Title: Gallus gallus NRDC (Nardilysin convertase)

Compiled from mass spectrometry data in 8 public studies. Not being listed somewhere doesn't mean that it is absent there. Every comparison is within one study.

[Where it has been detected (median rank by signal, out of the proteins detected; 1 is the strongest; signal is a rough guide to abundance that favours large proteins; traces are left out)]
DT40 cells: rank 1200 of 5100 (2 studies, 890 to 1600)
bursa of Fabricius (Gallus gallus with Reticuloendotheliosis virus): rank 1500 of 5600 (1 study)
embryonic fibroblasts: rank 1100 of 2300 (1 study)
chondrogenic micromass culture: rank 2000 of 5900 (1 study)
liver: rank 2100 of 5300 (1 study)
brain: rank 2900 of 6300 (1 study)
midbrain: rank 2900 of 5800 (1 study)

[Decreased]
day 15 vs day 1 of chondrogenic culture [chondrogenic micromass cultures from chicken embryonic limb bud chondroprogenitor cells]: 1.9-fold (n=3)